Schizosaccharomyces pombe spp42 (Pre-mRNA-splicing factor spp42) [O14187]

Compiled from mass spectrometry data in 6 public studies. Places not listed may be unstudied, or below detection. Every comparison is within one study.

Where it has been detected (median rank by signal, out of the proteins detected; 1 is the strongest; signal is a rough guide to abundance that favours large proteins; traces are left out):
* cultured cells; no. 720 of 3000 (2 studies, 640 to 810)

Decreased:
* thiamine (4 h, slp1 repression) vs 0 h — fission yeast p41-nmt1:slp1 cells grown in EMM — 1.7-fold (n=4)
* thiamine (5 h, slp1 repression) vs 0 h — fission yeast p41-nmt1:slp1 cells grown in EMM — 1.5-fold (n=4)
* thiamine (6 h, slp1 repression) vs 0 h — fission yeast p41-nmt1:slp1 cells grown in EMM — 2.1-fold (n=4)
* phosphate-free medium for 24 h vs before starvation — Schizosaccharomyces pombe whole-cell lysates — 1.3-fold

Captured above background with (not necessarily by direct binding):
* Hap2-GFP pull-down vs untagged control — anti-GFP pull-downs from fission yeast cells — 18-fold (n=3)
* Bin3-Protein A pull-down vs untagged control pull-down — Protein A pull-downs from Schizosaccharomyces pombe cells — quantified only in Bin3 bait (n=2)
* Epe1-GFP pull-down vs untagged control — anti-GFP pull-downs from Schizosaccharomyces pombe cells — 2.2-fold (n=3)